Arabidopsis thaliana Protein PHYTOCHROME-DEPENDENT LATE-FLOWERING (PHL)

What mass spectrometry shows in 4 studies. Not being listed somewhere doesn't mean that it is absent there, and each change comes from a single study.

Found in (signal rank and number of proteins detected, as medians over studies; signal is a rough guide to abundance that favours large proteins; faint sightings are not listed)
• whole plant	#4800 of 10000 (1 study)

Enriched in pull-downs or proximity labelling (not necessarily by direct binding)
• GBPL3-TurboID-3HA pull-down vs wild-type control pull-down — streptavidin pull-downs from biotin-treated 7-day-old Arabidopsis thaliana seedlings — quantified only in GBPL3 bait (n=2)
• RGA-TurboID pull-down vs GFP-TurboID control — streptavidin pull-downs from Arabidopsis thaliana seedlings expressing RGA-TurboID vs streptavidin pull-downs from Arabidopsis thaliana seedlings expressing GFP-TurboID — 15× (n=3)
• CHR4 pull-down vs YFP alone — GFP-trap pull-downs from nuclei of Arabidopsis thaliana shoot tissue — quantified only in CHR4 bait (n=3)
• AP1 pull-down vs YFP alone — GFP-trap pull-downs from nuclei of Arabidopsis thaliana shoot tissue — quantified only in AP1 bait (n=3)